Proteins of whole Caenorhabditis elegans nmur-1 mutant adults fed non-pathogenic E. coli (1 to 445 of 2229)

Whole Caenorhabditis elegans hermaphrodites carrying the nmur-1(ok1387) loss-of-function allele were grown to the L4 stage on E. coli HT115, their usual laboratory food. They were then kept on the same non-pathogenic bacteria for 24 hours at 25°C, so this is the uninfected baseline for infection experiments. The animals were washed free of bacteria and lysed whole. NMUR-1 is a neuronal G protein-coupled receptor related to the mammalian neuromedin U receptors, and it helps set pathogen-specific innate immune responses in the worm.

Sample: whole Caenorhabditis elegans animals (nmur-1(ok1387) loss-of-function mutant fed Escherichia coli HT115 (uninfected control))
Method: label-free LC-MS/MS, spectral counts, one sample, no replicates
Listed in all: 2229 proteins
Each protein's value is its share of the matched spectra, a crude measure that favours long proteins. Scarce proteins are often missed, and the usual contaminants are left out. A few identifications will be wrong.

| symbol | protein name | amount (%) |
| --- | --- | --- |
| vit-6 | Vitellogenin-6 | 1.7 |
| vit-2 | Vitellogenin-2 | 1.6 |
| vit-5 | Vitellogenin-5 | 1.4 |
| unc-54 | Myosin-4 | 0.99 |
| eef-2 | Elongation factor 2 | 0.66 |
| hsp-90 | Heat shock protein 90 | 0.52 |
| eef-1A.1 | Elongation factor 1-alpha | 0.48 |
| npa-1 | Nematode Polyprotein Allergen related | 0.45 |
| hsp-1 | Heat shock protein hsp-1 | 0.44 |
| pck-2 | Phosphoenolpyruvate carboxykinase (GTP) | 0.43 |
| gdh-1 | Glutamate dehydrogenase | 0.43 |
| unc-15 | Paramyosin | 0.42 |
| tkt-1 | Transket_pyr domain-containing protein | 0.4 |
| vit-3 | Vitellogenin-3 | 0.4 |
| vit-1 | Vitellogenin-1 | 0.39 |
| hsp-60 | Chaperonin homolog Hsp-60, mitochondrial | 0.38 |
| tbb-1 | Tubulin beta chain | 0.37 |
| ahcy-1 | Adenosylhomocysteinase | 0.37 |
| act-2 | Actin-2 | 0.37 |
| vha-12 | V-type proton ATPase subunit B 1 | 0.35 |
| enol-1 | Enolase | 0.34 |
| F46H5.3 | Probable arginine kinase F46H5.3 | 0.34 |
| vgln-1 | ViGiLN homolog | 0.33 |
| aco-2 | Probable aconitate hydratase, mitochondrial | 0.33 |
| fln-1 | Calponin-homology (CH) domain-containing protein | 0.33 |
| vha-13 | V-type proton ATPase catalytic subunit A | 0.32 |
| tsn-1 | Staphylococcal nuclease domain-containing protein | 0.31 |
| hsp-110 | Heat shock protein 110 | 0.31 |
| aco-1 | Cytoplasmic aconitate hydratase | 0.31 |
| cdc-48.2 | Transitional endoplasmic reticulum ATPase homolog 2 | 0.31 |
| gpd-2 | Glyceraldehyde-3-phosphate dehydrogenase 2 | 0.3 |
| anc-1 | Nuclear anchorage protein 1 | 0.3 |
| aldo-2 | Fructose-bisphosphate aldolase 2 | 0.29 |
| pck-1 | Phosphoenolpyruvate carboxykinase (GTP) | 0.29 |
| atp-2 | ATP synthase subunit beta, mitochondrial | 0.28 |
| hsp-6 | Heat shock protein hsp-6 | 0.28 |
| F37C4.5 | Protein F37C4.5 | 0.28 |
| idh-1 | Isocitrate dehydrogenase | 0.27 |
| uba-1 | UBA_e1_C domain-containing protein | 0.27 |
| pdi-2 | Protein disulfide-isomerase 2 | 0.27 |
| pod-2 | Acetyl-CoA carboxylase | 0.27 |
| chc-1 | Probable clathrin heavy chain 1 | 0.27 |
| pam-1 | Puromycin-sensitive aminopeptidase | 0.27 |
| fasn-1 | 3-oxoacyl-[acyl-carrier-protein] reductase | 0.27 |
| lea-1 | Plant Late Embryo Abundant (LEA) related | 0.26 |
| gta-1 | Probable 4-aminobutyrate aminotransferase, mitochondrial | 0.26 |
| rpl-4 | Large ribosomal subunit protein uL4 | 0.26 |
| pcca-1 | Propionyl-CoA carboxylase alpha chain, mitochondrial | 0.25 |
| icl-1 | Bifunctional glyoxylate cycle protein | 0.25 |
| pygl-1 | Alpha-1,4 glucan phosphorylase | 0.25 |
| rack-1 | Small ribosomal subunit protein RACK1 | 0.24 |
| alh-12 | Aldedh domain-containing protein | 0.24 |
| CELE_Y37E3.17 | Dimethylglycine dehydrogenase, mitochondrial | 0.24 |
| acaa-2 | ACetyl-CoA Acyltransferase 2 homolog | 0.23 |
| mel-32 | Serine hydroxymethyltransferase | 0.23 |
| adk-1 | Adenosine kinase | 0.23 |
| ubq-2 | Ubiquitin-ribosomal protein eL40 fusion protein | 0.22 |
| ogdh-1 | 2-oxoglutarate dehydrogenase, mitochondrial | 0.22 |
| tba-2 | Tubulin alpha-2 chain | 0.22 |
| acp-6 | ACid Phosphatase family | 0.22 |
| asp-1 | Aspartic protease 1 | 0.22 |
| rps-4 | Small ribosomal subunit protein eS4 | 0.22 |
| pyk-1 | Pyruvate kinase | 0.22 |
| pgk-1 | Probable phosphoglycerate kinase | 0.22 |
| mig-6 | Papilin | 0.22 |
| crt-1 | Calreticulin | 0.22 |
| C39D10.7 | Chitin-binding type-2 domain-containing protein | 0.22 |
| lap-2 | Putative aminopeptidase W07G4.4 | 0.21 |
| unc-22 | Twitchin | 0.21 |
| acly-1 | Probable ATP-citrate synthase | 0.21 |
| nap-1 | Nucleosome Assembly Protein | 0.21 |
| hsp-3 | Heat shock 70 kDa protein C | 0.21 |
| rpl-5 | Large ribosomal subunit protein uL18 | 0.21 |
| mdh-2 | Malate dehydrogenase, mitochondrial | 0.21 |
| CELE_R05F9.6 | phosphoglucomutase (alpha-D-glucose-1,6-bisphosphate-dependent) | 0.21 |
| pdi-1 | Protein disulfide-isomerase 1 | 0.21 |
| oatr-1 | Probable ornithine aminotransferase, mitochondrial | 0.2 |
| prdx-2 | Peroxiredoxin prdx-2 | 0.2 |
| cpn-3 | Calponin-homology (CH) domain-containing protein | 0.2 |
| pes-9 | M20_dimer domain-containing protein | 0.2 |
| rplp-0 | Large ribosomal subunit protein uL10 | 0.2 |
| gsr-1 | Glutathione reductase, mitochondrial | 0.2 |
| lev-11 | Tropomyosin isoforms a/b/d/f | 0.2 |
| vha-15 | Probable V-type proton ATPase subunit H 2 | 0.2 |
| rpl-7 | Large ribosomal subunit protein uL30 | 0.2 |
| got-2.2 | Aspartate aminotransferase | 0.19 |
| eef-1B.2 | Probable elongation factor 1-beta/1-delta 2 | 0.19 |
| aldo-1 | Fructose-bisphosphate aldolase 1 | 0.19 |
| nasp-2 | SHNi-TPR domain-containing protein | 0.19 |
| imb-3 | Importin N-terminal domain-containing protein | 0.19 |
| rpl-7A | Large ribosomal subunit protein eL8 | 0.19 |
| cct-2 | T-complex protein 1 subunit beta | 0.19 |
| pmt-2 | Phosphoethanolamine N-methyltransferase 2 | 0.19 |
| cts-1 | Probable citrate synthase, mitochondrial | 0.18 |
| mdh-1 | Malate dehydrogenase, cytoplasmic | 0.18 |
| sams-1 | Probable S-adenosylmethionine synthase 1 | 0.18 |
| rps-3 | Small ribosomal subunit protein uS3 | 0.18 |
| pdi-3 | Protein disulfide-isomerase | 0.18 |
| lbp-6 | Fatty acid-binding protein homolog 6 | 0.18 |
| CELE_T02G5.7 | Acetyl-CoA C-acetyltransferase | 0.17 |
| glp-4 | Valine--tRNA ligase | 0.17 |
| tars-1 | Threonine--tRNA ligase, cytoplasmic | 0.17 |
| alh-8 | Probable methylmalonate-semialdehyde/malonate-semialdehyde dehydrogenase [acylating], mitochondrial | 0.17 |
| rpl-3 | Large ribosomal subunit protein uL3 | 0.17 |
| acer-1 | Acetyl-CoA deacylase | 0.17 |
| ftt-2 | 14-3-3-like protein 2 | 0.17 |
| alh-1 | Aldedh domain-containing protein | 0.17 |
| pyp-1 | Inorganic pyrophosphatase 1 | 0.17 |
| cand-1 | Cullin-associated NEDD8-dissociated protein 1 | 0.17 |
| rps-2 | Small ribosomal subunit protein uS5 | 0.17 |
| cct-7 | T-complex protein 1 subunit eta | 0.17 |
| dhc-1 | Dynein heavy chain, cytoplasmic | 0.17 |
| gpi-1 | Glucose-6-phosphate isomerase | 0.17 |
| atp-1 | ATP synthase subunit alpha, mitochondrial | 0.16 |
| cct-8 | T-complex protein 1 subunit theta | 0.16 |
| F27D4.1 | Probable electron transfer flavoprotein subunit alpha, mitochondrial | 0.16 |
| C07D8.6 | Aldo_ket_red domain-containing protein | 0.16 |
| cct-4 | T-complex protein 1 subunit delta | 0.16 |
| aars-2 | Alanine--tRNA ligase, cytoplasmic | 0.16 |
| act-5 | Actin | 0.16 |
| hphd-1 | Hydroxyacid-oxoacid transhydrogenase, mitochondrial | 0.16 |
| cpl-1 | Cathepsin L-like | 0.16 |
| dld-1 | Dihydrolipoyl dehydrogenase, mitochondrial | 0.16 |
| dct-16 | DAF-16/FOXO Controlled, germline Tumor affecting | 0.16 |
| msp-3 | Major sperm protein 3 | 0.16 |
| alh-9 | Putative aldehyde dehydrogenase family 7 member A1 homolog | 0.16 |
| CELE_W08E12.7 | Peptidase_M24 domain-containing protein | 0.16 |
| CELE_W10C8.5 | Arginine kinase | 0.16 |
| hpd-1 | 4-hydroxyphenylpyruvate dioxygenase | 0.16 |
| rps-0 | Small ribosomal subunit protein uS2 | 0.16 |
| ola-1 | Obg-like ATPase 1 | 0.16 |
| pyc-1 | Pyruvate carboxylase 1 | 0.15 |
| CELE_T19B10.2 | DUF19 domain-containing protein | 0.15 |
| CELE_Y43F4B.5 | Phosphoglucomutase-2 | 0.15 |
| CELE_W07E11.1 | Glutamine amidotransferase type-2 domain-containing protein | 0.15 |
| pccb-1 | Propionyl Coenzyme A Carboxylase Beta subunit | 0.15 |
| myo-3 | Myosin-3 | 0.15 |
| C31C9.2 | D-3-phosphoglycerate dehydrogenase | 0.15 |
| pab-1 | Polyadenylate-binding protein | 0.15 |
| inf-1 | Eukaryotic initiation factor 4A | 0.15 |
| dim-1 | Disorganized muscle protein 1 | 0.15 |
| idha-1 | Probable isocitrate dehydrogenase [NAD] subunit alpha, mitochondrial | 0.15 |
| exc-15 | Aldo_ket_red domain-containing protein | 0.15 |
| adh-1 | Alcohol dehydrogenase 1 | 0.14 |
| tpi-1 | Triosephosphate isomerase | 0.14 |
| gdi-1 | Rab GDP dissociation inhibitor | 0.14 |
| pud-1.2 | PUD1_2 domain-containing protein | 0.14 |
| cgh-1 | ATP-dependent RNA helicase cgh-1 | 0.14 |
| cbs-1 | Cystathionine beta-synthase cbs-1 | 0.14 |
| eef-1G | Probable elongation factor 1-gamma | 0.14 |
| cct-3 | T-complex protein 1 subunit gamma | 0.14 |
| fbp-1 | Fructose-bisphosphatase | 0.14 |
| tct-1 | Translationally-controlled tumor protein homolog | 0.14 |
| gpd-1 | Glyceraldehyde-3-phosphate dehydrogenase 1 | 0.14 |
| dpt-1 | Dipeptidyl peptidase 3 | 0.14 |
| rps-3A | Small ribosomal subunit protein eS1 | 0.14 |
| C28H8.3 | Uncharacterized helicase C28H8.3 | 0.14 |
| fum-1 | Probable fumarate hydratase, mitochondrial | 0.14 |
| cdc-48.1 | Transitional endoplasmic reticulum ATPase homolog 1 | 0.14 |
| CELE_F23C8.5 | Electron transfer flavoprotein subunit beta | 0.14 |
| cyn-3 | Peptidyl-prolyl cis-trans isomerase 3 | 0.14 |
| cct-1 | T-complex protein 1 subunit alpha | 0.14 |
| kat-1 | Acetyl-CoA acetyltransferase homolog, mitochondrial | 0.14 |
| rpl-6 | Large ribosomal subunit protein eL6 | 0.13 |
| vha-8 | V-type proton ATPase subunit E | 0.13 |
| CELE_K07E3.4 | Formyltetrahydrofolate synthetase | 0.13 |
| C36A4.4 | Probable UDP-N-acetylglucosamine pyrophosphorylase | 0.13 |
| cyn-7 | Peptidyl-prolyl cis-trans isomerase 7 | 0.13 |
| CELE_K08E3.5 | UTP--glucose-1-phosphate uridylyltransferase | 0.13 |
| rme-1 | Receptor Mediated Endocytosis | 0.13 |
| icd-2 | Nascent polypeptide-associated complex subunit alpha | 0.13 |
| cct-5 | T-complex protein 1 subunit epsilon | 0.13 |
| nlp-77 | DUF148 domain-containing protein | 0.13 |
| myo-2 | Myosin-2 | 0.13 |
| ears-1 | Glutamyl-tRNA synthetase | 0.13 |
| rps-8 | Small ribosomal subunit protein eS8 | 0.13 |
| dpyd-1 | Dihydropyrimidine dehydrogenase [NADP(+)] | 0.13 |
| cct-6 | T-complex protein 1 subunit zeta | 0.13 |
| rpn-1 | 26S proteasome non-ATPase regulatory subunit 2 | 0.13 |
| ifb-1 | Intermediate filament protein ifb-1 | 0.13 |
| calu-1 | CALUmenin (Calcium-binding protein) homolog | 0.13 |
| lbp-2 | Fatty acid-binding protein homolog 2 | 0.13 |
| gldc-1 | Glycine cleavage system P protein | 0.13 |
| enpl-1 | Endoplasmin homolog | 0.13 |
| upb-1 | CN hydrolase domain-containing protein | 0.13 |
| gars-1 | Glycine--tRNA ligase | 0.13 |
| CELE_F53F1.2 | Aldo_ket_red domain-containing protein | 0.12 |
| pas-5 | Proteasome subunit alpha type-5 | 0.12 |
| rpl-8 | Large ribosomal subunit protein uL2 | 0.12 |
| vab-10 | GAR domain-containing protein | 0.12 |
| dars-1 | Aspartate--tRNA ligase, cytoplasmic | 0.12 |
| ipgm-1 | 2,3-bisphosphoglycerate-independent phosphoglycerate mutase | 0.12 |
| sip-1 | Stress-induced protein 1 | 0.12 |
| pdi-6 | Protein disulfide-isomerase A6 homolog | 0.12 |
| hel-1 | Spliceosome RNA helicase DDX39B homolog | 0.12 |
| CELE_F44E7.4 | Insulin-degrading enzyme | 0.12 |
| par-5 | 14-3-3-like protein 1 | 0.12 |
| got-1.2 | Aspartate aminotransferase, cytoplasmic | 0.12 |
| ule-3 | Uterine Lumin Expressed/locailized | 0.12 |
| alh-3 | 10-formyltetrahydrofolate dehydrogenase | 0.12 |
| vig-1 | HABP4_PAI-RBP1 domain-containing protein | 0.12 |
| cth-2 | Putative cystathionine gamma-lyase 2 | 0.12 |
| gale-1 | UDP-glucose 4-epimerase | 0.12 |
| tald-1 | Transaldolase | 0.12 |
| aass-1 | Lysine ketoglutarate reductase | 0.12 |
| pfn-1 | Profilin-1 | 0.12 |
| copa-1 | Coatomer subunit alpha | 0.12 |
| gcn-1 | TOG domain-containing protein | 0.12 |
| app-1 | Xaa-Pro aminopeptidase app-1 | 0.12 |
| CELE_ZC247.1 | 63 kDa sperm flagellar membrane protein | 0.12 |
| perm-4 | PERMeable eggshell | 0.12 |
| rmd-2 | TPR_REGION domain-containing protein | 0.11 |
| dlat-1 | Dihydrolipoyllysine-residue acetyltransferase component of pyruvate dehydrogenase complex, mitochondrial | 0.11 |
| alh-6 | Multifunctional fusion protein | 0.11 |
| sars-1 | Probable serine--tRNA ligase, cytoplasmic | 0.11 |
| ZC434.8 | Probable arginine kinase ZC434.8 | 0.11 |
| B0334.3 | 2-hydroxyacyl-CoA lyase | 0.11 |
| myo-1 | Myosin-1 | 0.11 |
| rplp-2.1 | Large ribosomal subunit protein P2 | 0.11 |
| cysl-2 | Bifunctional L-3-cyanoalanine synthase/cysteine synthase | 0.11 |
| fib-1 | rRNA 2'-O-methyltransferase fibrillarin | 0.11 |
| sec-23 | Protein transport protein SEC23 | 0.11 |
| nol-56 | Nucleolar protein 56 | 0.11 |
| pars-1 | Prolyl-tRNA synthetase | 0.11 |
| paa-1 | Probable serine/threonine-protein phosphatase PP2A regulatory subunit | 0.11 |
| ech-6 | Probable enoyl-CoA hydratase, mitochondrial | 0.11 |
| nex-1 | Annexin | 0.11 |
| acs-19 | Acetyl-coenzyme A synthetase | 0.11 |
| pbs-7 | Proteasome subunit beta | 0.11 |
| wago-1 | Argonaute protein wago-1 | 0.11 |
| rps-7 | Small ribosomal subunit protein eS7 | 0.11 |
| prmt-1 | Protein arginine N-methyltransferase 1 | 0.11 |
| mccc-2 | Probable methylcrotonoyl-CoA carboxylase beta chain, mitochondrial | 0.11 |
| fkb-6 | Peptidylprolyl isomerase | 0.11 |
| adh-5 | Alcohol dehydrogenase class-3 | 0.11 |
| ndk-1 | Nucleoside diphosphate kinase | 0.11 |
| C32F10.8 | Aminotran_1_2 domain-containing protein | 0.11 |
| acdh-1 | Acyl CoA DeHydrogenase | 0.1 |
| vit-4 | Vitellogenin-4 | 0.1 |
| rpl-10L | Large ribosomal subunit protein uL16 | 0.1 |
| egl-45 | Eukaryotic translation initiation factor 3 subunit A | 0.1 |
| copg-1 | Coatomer subunit gamma | 0.1 |
| asp-6 | Aspartic protease 6 | 0.1 |
| mlc-3 | Alkali myosin light chain long isoform | 0.1 |
| B0272.3 | Probable 3-hydroxyacyl-CoA dehydrogenase B0272.3 | 0.1 |
| pas-4 | Proteasome subunit alpha type-7 | 0.1 |
| prdx-3 | Probable peroxiredoxin prdx-3 | 0.1 |
| T25B9.9 | 6-phosphogluconate dehydrogenase, decarboxylating | 0.1 |
| C35B1.5 | Thioredoxin domain-containing protein | 0.1 |
| rpl-10a | Large ribosomal subunit protein uL1 | 0.1 |
| vdac-1 | Probable voltage-dependent anion-selective channel | 0.1 |
| rps-14 | Small ribosomal subunit protein uS11 | 0.1 |
| ketn-1 | Kettin homolog | 0.1 |
| rpt-5 | 26S protease regulatory subunit 6A | 0.1 |
| lars-1 | Leucine--tRNA ligase | 0.1 |
| ifb-2 | Intermediate filament protein ifb-2 | 0.1 |
| lec-2 | Galectin | 0.1 |
| rps-5 | Small ribosomal subunit protein uS7 | 0.1 |
| gsy-1 | Glycogen [starch] synthase | 0.099 |
| car-1 | Protein LSM14 homolog car-1 | 0.099 |
| rpl-9 | Large ribosomal subunit protein uL6 | 0.099 |
| nol-58 | Nop domain-containing protein | 0.098 |
| atic-1 | 5-aminoimidazole-4-carboxamide ribonucleotide formyltransferase | 0.098 |
| sucl-2 | Succinate--CoA ligase | 0.097 |
| rpn-3 | 26S proteasome non-ATPase regulatory subunit 3 | 0.097 |
| CELE_K12C11.1 | AMP_N domain-containing protein | 0.096 |
| F53E2.2 | Actin-depolymerizing factor 1, isoforms a/b | 0.096 |
| pas-6 | Proteasome subunit alpha type-1 | 0.096 |
| dpf-5 | Peptidase_S9 domain-containing protein | 0.096 |
| acs-11 | Fatty Acid CoA Synthetase family | 0.096 |
| unc-87 | Protein unc-87 | 0.095 |
| cey-3 | CSD_1 domain-containing protein | 0.095 |
| rps-11 | 40S ribosomal protein S11 | 0.094 |
| rpl-18A | Large ribosomal subunit protein eL20 | 0.094 |
| cey-2 | CSD_1 domain-containing protein | 0.094 |
| men-1 | Malic enzyme | 0.094 |
| sqv-4 | UDP-glucose 6-dehydrogenase | 0.094 |
| rpt-1 | 26S proteasome regulatory subunit 7 | 0.094 |
| acdh-3 | Acyl CoA DeHydrogenase | 0.094 |
| pas-1 | Proteasome subunit alpha type-6 | 0.094 |
| pmt-1 | Phosphoethanolamine N-methyltransferase 1 | 0.094 |
| pfk-1.1 | ATP-dependent 6-phosphofructokinase 1 | 0.094 |
| hars-1 | Histidine--tRNA ligase | 0.094 |
| ant-1.1 | Adenine Nucleotide Translocator | 0.093 |
| copb-2 | Probable coatomer subunit beta' | 0.093 |
| rps-22 | Ribosomal Protein, Small subunit | 0.093 |
| asp-4 | Aspartic protease 4 | 0.093 |
| bckd-1a | 2-oxoisovalerate dehydrogenase subunit alpha | 0.093 |
| pud-3 | 5C820 | 0.093 |
| sod-1 | Superoxide dismutase [Cu-Zn] | 0.093 |
| rpl-17 | Large ribosomal subunit protein uL22 | 0.093 |
| eat-6 | Sodium/potassium-transporting ATPase subunit alpha | 0.092 |
| adss-1 | Adenylosuccinate synthetase | 0.092 |
| unc-78 | Actin-interacting protein 1 | 0.091 |
| msra-1 | Peptide-methionine (S)-S-oxide reductase | 0.091 |
| rps-12 | Small ribosomal subunit protein eS12 | 0.091 |
| cpg-2 | Chondroitin proteoglycan-2 | 0.091 |
| gln-3 | Glutamine synthetase | 0.091 |
| hsp-4 | Endoplasmic reticulum chaperone BiP homolog | 0.091 |
| glh-1 | ATP-dependent RNA helicase glh-1 | 0.091 |
| sca-1 | Calcium-transporting ATPase | 0.091 |
| iars-1 | Isoleucine--tRNA ligase, cytoplasmic | 0.091 |
| icd-1 | Transcription factor BTF3 homolog | 0.09 |
| rpn-2 | 26S proteasome non-ATPase regulatory subunit 1 | 0.09 |
| clik-1 | CaLponIn-liKe proteins | 0.09 |
| tpp-2 | Tripeptidyl-peptidase 2 | 0.09 |
| vha-9 | Probable V-type proton ATPase subunit F | 0.089 |
| cht-3 | Chitinase-like protein C25A8.4 | 0.089 |
| rps-9 | Small ribosomal subunit protein uS4 | 0.089 |
| CELE_Y47G6A.22 | DeHydrogenases, Short chain | 0.089 |
| suca-1 | Succinate--CoA ligase [ADP-forming] subunit beta, mitochondrial | 0.089 |
| CELE_F55B11.2 | DUF19 domain-containing protein | 0.088 |
| pcn-1 | Proliferating cell nuclear antigen | 0.088 |
| unc-52 | Basement membrane proteoglycan | 0.088 |
| dnpp-1 | Aspartyl aminopeptidase | 0.087 |
| C02D5.4 | Glutathione S-transferase omega | 0.087 |
| ech-1.2 | Enoyl-CoA Hydratase | 0.087 |
| rpl-30 | 60S ribosomal protein L30 | 0.087 |
| CELE_Y39G8B.1 | Aldo_ket_red domain-containing protein | 0.087 |
| erfa-3 | Tr-type G domain-containing protein | 0.086 |
| dct-18 | DAF-16/FOXO Controlled, germline Tumor affecting | 0.086 |
| usp-14 | Ubiquitin carboxyl-terminal hydrolase 14 | 0.086 |
| lec-1 | Galectin | 0.086 |
| CELE_F21D5.1 | Phosphoacetylglucosamine mutase | 0.086 |
| rps-15 | Small ribosomal subunit protein uS19 | 0.085 |
| C29F7.3 | UMP-CMP kinase 1 | 0.085 |
| ssb-1 | Sjogren Syndrome antigen B homolog | 0.085 |
| fah-1 | Fumarylacetoacetase | 0.084 |
| cpr-6 | Cathepsin B-like cysteine proteinase 6 | 0.084 |
| CELE_Y22D7AL.10 | 10 kDa heat shock protein, mitochondrial | 0.084 |
| CELE_F25E2.2 | Abnormal cell migration protein 18-like fibronectin type I domain-containing protein | 0.084 |
| CELE_ZK1320.9 | Acetyl-CoA deacylase | 0.084 |
| pyr-1 | Multifunctional protein pyr-1 | 0.084 |
| ran-1 | GTP-binding nuclear protein ran-1 | 0.084 |
| dhs-12 | DeHydrogenases, Short chain | 0.084 |
| usp-5 | Ubiquitin carboxyl-terminal hydrolase | 0.083 |
| pud-2.1 | Protein Up-regulated in Daf-2(Gf) | 0.082 |
| rla-2 | 60S acidic ribosomal protein P2 | 0.082 |
| far-2 | Fatty-acid and retinol-binding protein 2 | 0.082 |
| mccc-1 | MethylCrotonoyl-Coenzyme A Carboxylase (Alpha) | 0.082 |
| aagr-3 | DUF5110 domain-containing protein | 0.082 |
| gpdh-2 | Probable glycerol-3-phosphate dehydrogenase 2 | 0.081 |
| ard-1 | Alcohol/Ribitol Dehydrogenase family | 0.081 |
| asp-3 | Aspartic protease 3 | 0.081 |
| csr-1 | Piwi domain-containing protein | 0.081 |
| rps-18 | 40S ribosomal protein S18 | 0.081 |
| mmcm-1 | Probable methylmalonyl-CoA mutase, mitochondrial | 0.081 |
| dhs-28 | SCP2 domain-containing protein | 0.081 |
| ctsa-1.1 | Serine carboxypeptidase ctsa-1.1 | 0.08 |
| CELE_T13F3.6 | DUF19 domain-containing protein | 0.08 |
| spc-1 | SPeCtrin | 0.08 |
| CELE_F54D5.12 | FAD-binding PCMH-type domain-containing protein | 0.08 |
| gtbp-1 | Ras GTPase-activating protein-binding protein gtbp-1 | 0.08 |
| rpt-4 | Probable 26S proteasome regulatory subunit 10B | 0.08 |
| vha-11 | V-type proton ATPase subunit C | 0.08 |
| fars-3 | Phenylalanine--tRNA ligase beta subunit | 0.08 |
| pgl-1 | Guanyl-specific ribonuclease pgl-1 | 0.079 |
| alx-1 | Apoptosis-linked gene 2-interacting protein X 1 | 0.079 |
| sdha-1 | Succinate dehydrogenase [ubiquinone] flavoprotein subunit, mitochondrial | 0.079 |
| ppm-1.A | Protein phosphatase ppm-1.A | 0.079 |
| ucr-1 | Cytochrome b-c1 complex subunit 1, mitochondrial | 0.079 |
| cey-4 | CSP domain-containing protein | 0.079 |
| tufm-1 | Elongation factor Tu, mitochondrial | 0.079 |
| aagr-2 | P-type domain-containing protein | 0.079 |
| pdha-1 | Pyruvate dehydrogenase E1 component subunit alpha | 0.078 |
| unc-116 | Kinesin heavy chain | 0.078 |
| hach-1 | 3-hydroxyisobutyryl-CoA hydrolase, mitochondrial | 0.078 |
| FKBP-2 | Peptidylprolyl isomerase | 0.078 |
| F38B2.4 | Adenylate kinase isoenzyme 1 | 0.078 |
| rps-6 | Small ribosomal subunit protein eS6 | 0.078 |
| gsp-2 | Serine/threonine-protein phosphatase PP1-beta | 0.078 |
| ech-7 | Enoyl-CoA Hydratase | 0.078 |
| dhs-25 | DeHydrogenases, Short chain | 0.077 |
| C06A6.4 | N-acyl-L-amino-acid amidohydrolase | 0.077 |
| abcf-1 | ABC transporter, class F | 0.077 |
| F09E5.3 | Putative deoxyribose-phosphate aldolase | 0.077 |
| CELE_Y48G10A.1 | S-formylglutathione hydrolase | 0.077 |
| atp-5 | ATP synthase subunit d, mitochondrial | 0.077 |
| erm-1 | Moesin/ezrin/radixin homolog 1 | 0.077 |
| pas-7 | Proteasome subunit alpha type-3 | 0.076 |
| rpt-3 | Probable 26S proteasome regulatory subunit 6B | 0.076 |
| hrpr-1 | Heterogeneous nuclear RibonucleoProtein (HnRNP) R homolog | 0.076 |
| CELE_F01G4.6 | Phosphate carrier protein, mitochondrial | 0.076 |
| adsl-1 | Adenylosuccinate lyase | 0.075 |
| idhb-1 | Probable isocitrate dehydrogenase [NAD] subunit beta, mitochondrial | 0.075 |
| gcst-1 | Aminomethyltransferase | 0.075 |
| qars-1 | Probable glutamine--tRNA ligase | 0.075 |
| rpt-2 | Probable 26S proteasome regulatory subunit 4 | 0.074 |
| mars-1 | Methionine--tRNA ligase, cytoplasmic | 0.074 |
| eif-3.D | Eukaryotic translation initiation factor 3 subunit D | 0.074 |
| math-33 | Ubiquitin carboxyl-terminal hydrolase 7 | 0.074 |
| sgt-1 | Small Glutamine-rich Tetratrico repeat protein | 0.074 |
| CELE_F57F5.1 | Pept_C1 domain-containing protein | 0.073 |
| maph-1.1 | Microtubule-associated protein homolog maph-1.1 | 0.073 |
| eif-2alpha | Eukaryotic translation initiation factor 2 subunit 1 | 0.073 |
| rps-19 | Small ribosomal subunit protein eS19 | 0.073 |
| ilys-5 | Lysozyme | 0.073 |
| hip-1 | TPR_REGION domain-containing protein | 0.073 |
| lbp-9 | Fatty acid-binding protein homolog 9 | 0.073 |
| lec-9 | Galectin | 0.072 |
| rps-20 | 40S ribosomal protein S20 | 0.072 |
| C01B10.3 | Endonuclease/exonuclease/phosphatase family protein | 0.072 |
| hgo-1 | Homogentisate 1,2-dioxygenase | 0.072 |
| ampd-1 | AMP deaminase | 0.072 |
| sucl-1 | Succinate--CoA ligase [ADP/GDP-forming] subunit alpha, mitochondrial | 0.072 |
| idh-2 | Isocitrate dehydrogenase | 0.071 |
| let-754 | Adenylate kinase | 0.071 |
| rpl-19 | Large ribosomal subunit protein eL19 | 0.071 |
| rpl-18 | Large ribosomal subunit protein eL18 | 0.071 |
| cpr-4 | Cathepsin B-like cysteine proteinase 4 | 0.071 |
| ifg-1 | MIF4G domain-containing protein | 0.071 |
| sec-24.1 | Yeast SEC homolog | 0.071 |
| CELE_Y69A2AR.18 | F-ATPase gamma subunit | 0.071 |
| sur-5 | Acetoacetyl-CoA synthetase | 0.071 |
| clec-63 | C-type LECtin | 0.071 |
| iff-2 | Eukaryotic translation initiation factor 5A-2 | 0.071 |
| attf-2 | AT hook Transcription Factor family | 0.071 |
| larp-1 | La-related protein 1 | 0.07 |
| rab-1 | Rab-1 | 0.07 |
| eif-3.C | Eukaryotic translation initiation factor 3 subunit C | 0.07 |
| CELE_VF13D12L.3 | Malate dehydrogenase | 0.07 |
| idhg-1 | Isocitrate dehydrogenase | 0.07 |
| adah-1 | A_deaminase domain-containing protein | 0.07 |
| CELE_Y71F9AL.9 | CUE domain-containing protein | 0.069 |
| rps-17 | Small ribosomal subunit protein eS17 | 0.069 |
| irg-7 | Protein irg-7 | 0.069 |
| kars-1 | Lysine--tRNA ligase | 0.069 |
| srp-7 | SERPIN domain-containing protein | 0.069 |
| zig-12 | Ig-like domain-containing protein | 0.068 |
| cars-1 | Cysteinyl-tRNA synthetase | 0.068 |
| CELE_F42A10.5 | Protein CDV3 homolog | 0.068 |
| rpn-9 | 26S proteasome non-ATPase regulatory subunit 13 | 0.068 |
| rps-10 | S10_plectin domain-containing protein | 0.068 |
| vha-14 | V-type proton ATPase subunit D | 0.068 |
| mlc-1 | Myosin regulatory light chain 1 | 0.068 |
| CELE_T23E7.2 | Aggrecan core protein | 0.068 |
| hprt-1 | Hypoxanthine phosphoribosyltransferase | 0.068 |
| cpr-5 | Cathepsin B-like cysteine proteinase 5 | 0.068 |
| glrx-10 | Glutaredoxin domain-containing protein | 0.068 |
| CELE_F20G2.2 | DeHydrogenases, Short chain | 0.068 |
| npp-9 | Nuclear Pore complex Protein | 0.068 |
| C05D11.1 | Uncharacterized protein C05D11.1 | 0.067 |
| nmy-1 | Non-muscle MYosin | 0.067 |
| CELE_F40A3.3 | Phosphatidylethanolamine-binding protein homolog F40A3.3 | 0.067 |
| pbs-5 | Proteasome subunit pbs-5 | 0.067 |

The yolk proteins vitellogenin-6, -2 and -5 rank highest, as expected for young adult hermaphrodites, which make yolk in the intestine for their developing oocytes. Body-wall muscle proteins such as myosin heavy chain UNC-54 and paramyosin also rank near the top, alongside translation elongation factors and chaperones. Enzymes of gluconeogenesis and the glyoxylate cycle (PCK-1, PCK-2, ICL-1) appear among the most abundant entries, in keeping with the nematode's metabolism.